2-Pyrrolidineacetic acid

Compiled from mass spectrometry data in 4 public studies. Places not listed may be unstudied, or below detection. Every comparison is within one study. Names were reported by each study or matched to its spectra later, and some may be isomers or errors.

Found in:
cecum (Mus musculus with Escherichia coli) [1 study]
cecum (Mus musculus) [1 study]
colon contents (Mus musculus) [1 study]
colon mucosa (Mus musculus) [1 study]
rumen fluid (Ovis aries) [1 study]